## Piperanine

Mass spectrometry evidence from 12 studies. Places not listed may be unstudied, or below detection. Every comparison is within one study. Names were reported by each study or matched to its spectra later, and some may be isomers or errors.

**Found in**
  buffalo jerky (Bison bison with Piper nigrum) [1 study]
  beef jerky (Bos taurus) [1 study]
  sausage (Bos taurus with Sus scrofa) [1 study]
  stool (Homo sapiens) [1 study]
  feces (Homo sapiens) [1 study]
  roasted turkey breast (Meleagris gallopavo) [1 study]
  skeletal muscle (Meleagris gallopavo) [1 study]
  leaf (Piper) [1 study]
  french fries (Solanum tuberosum) [1 study]
  feces (microbial community with Felis chaus) [1 study]
  salami (food fermentation metagenome) [1 study]
  pickled zucchini (food fermentation metagenome) [1 study]
  cajun seasoning (food metagenome) [1 study]
  ramen seasoning (food metagenome) [1 study]
  crostini bread (food metagenome) [1 study]
  salad dressing (food metagenome) [1 study]
  cooked mushrooms (food metagenome) [1 study]
  cooked pork (food metagenome) [1 study]
  Spanish rice (food metagenome) [1 study]
  vegetable curry (food metagenome) [1 study]
  food (various food source organisms) [1 study]